**Saccharomyces cerevisiae Guanylate kinase (GUK1)**

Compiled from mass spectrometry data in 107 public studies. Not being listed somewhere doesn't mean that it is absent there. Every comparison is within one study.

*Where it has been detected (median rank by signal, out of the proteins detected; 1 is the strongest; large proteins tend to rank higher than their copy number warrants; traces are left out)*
  cultured cells: #320 of 2800 (95 studies, middle half 230 to 440)
  colonies: #390 of 2500 (1 study)
  meiotic cells: #440 of 2600 (1 study)
  yeast bread (Triticum aestivum with Saccharomyces cerevisiae): #650 of 1400 (1 study)

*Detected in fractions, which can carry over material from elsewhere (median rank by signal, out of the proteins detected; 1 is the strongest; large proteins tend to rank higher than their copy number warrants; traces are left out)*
  cultured cells, nucleus: #130 of 3300 (1 study)
  cultured cells, cytosol: #210 of 2600 (1 study)
  cultured cells, soluble fraction: #210 of 2200 (4 studies, 150 to 470)
  cultured cells, monosome fraction F1: #210 of 1000 (1 study)
  cultured cells, polysome fraction F2 (disomes): #210 of 920 (1 study)
  cultured cells, polysome fraction F3: #240 of 840 (1 study)
  cultured cells, 24,000 g pellet: #540 of 3400 (1 study)
  cultured cells, 12,000 g pellet: #560 of 3600 (1 study)
  cultured cells, 3,000 g pellet: #660 of 3900 (1 study)
  cultured cells, 1,000 g pellet: #720 of 3900 (1 study)
  cultured cells, 6,000 g pellet: #750 of 4000 (1 study)
  cultured cells, mitochondria: #830 of 3300 (2 studies, 520 to 1100)
  cultured cells, insoluble fraction: #850 of 3000 (2 studies, 740 to 960)

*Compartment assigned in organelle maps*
  cytosol: yeast cells

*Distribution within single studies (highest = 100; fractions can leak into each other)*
  fractions of cultured cells: whole 100, crude membranes 19, carbonate-washed membranes 10, ER membranes, Rtn1 immunoisolation 8
  fractions of cultured cells: 30 kDa filter retentate 100, 50 kDa filter retentate 50, 100 kDa filter retentate 22
  fractions of cultured cells: cytosol 100, 3,000 g pellet 28, 1,000 g pellet 23, 12,000 g pellet 22, down to 78,000 g pellet 7

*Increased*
  Saccharomyces cerevisiae P1 strain colonies grown 4 days on GMA medium; whi2 deletion vs wild type: 1.6x (n=3)
  Saccharomyces cerevisiae P1 strain colonies grown 4 days on GMA medium; psr1 psr2 double deletion vs wild type: 1.8x (n=3)
  Saccharomyces cerevisiae cells; 42 °C for 60 min vs 25 °C, Hsf1-depleted Msn2/4-deleted cells: 1.9x (n=3)
  Saccharomyces cerevisiae cells; Hsf1 depletion with Msn2/Msn4 deletion vs wild type, at 42 °C for 60 min: 2.3x (n=3)
  Saccharomyces cerevisiae anchor-away strain cells; Hsf1 depletion with Msn2/Msn4 deletion vs control strain, at 42 °C for 30 min: 1.8x (n=3)
  Saccharomyces cerevisiae BY4741 cells grown in YPD; tif51A-3 eIF5A mutant vs wild-type, both at 25°C: 2.7x (n=3)
  clarified lysate of Saccharomyces cerevisiae BY4742 cells from log-phase culture; desiccated and rehydrated soluble fraction vs total lysate: 1.9x (n=3)
  mitochondria isolated from Saccharomyces cerevisiae YPH499 cells; 37 °C vs 23 °C in wild type: 1.7x (n=4)

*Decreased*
  Saccharomyces cerevisiae yeast cells in beer fermentation; 24 h vs start of fermentation: 2.6x (n=2)
  wild-type Saccharomyces cerevisiae cells grown in SCD medium; tunicamycin (4 h) vs untreated: 1.5x (n=4)
  soluble fraction of Saccharomyces cerevisiae cultures; 46 °C for 30 min vs 25 °C: 2.1x (n=3)
  BY4741 yeast cells; NatA knockout vs wild type, both grown on glycerol: 1.5x (n=3)
  Saccharomyces cerevisiae bioethanol strain Ethanol Red grown in anaerobic glucose-limited chemostats; 12 °C vs 30 °C: 3.3x (n=3)
  Saccharomyces cerevisiae cells; 37 °C for 60 min vs 25 °C, wild type: 2.5x (n=3)
  Saccharomyces cerevisiae cells; ethanol vs glucose as carbon source, wild type: 3.2x (n=4)

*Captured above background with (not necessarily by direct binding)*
  anti-HA pull-downs from Saccharomyces cerevisiae cell lysates; HA-PUB1 mutant N pull-down vs background control pull-down: 2.8x (n=5)
  streptavidin pull-downs of biotinylated proteins from isolated mitochondria of Saccharomyces cerevisiae; intermembrane space APEX vs no APEX, wild type: quantified only in WT IMS-APEX (n=4)

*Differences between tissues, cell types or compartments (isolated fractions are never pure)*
  Saccharomyces cerevisiae cells expressing Elo3 bait grown in SCD complete medium; Elo3-isolated ER membranes vs whole cell lysate: 7.2x lower (n=3)
  Saccharomyces cerevisiae cells expressing Rtn1 bait grown in SCD complete medium; Rtn1-isolated ER membranes vs whole cell lysate: 4.8x lower (n=3)

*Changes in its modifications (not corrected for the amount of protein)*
  S149 phosphorylation (P15454): Saccharomyces cerevisiae BY4741 cells; starvation vs exponential growth: 6.9x lower (n=2)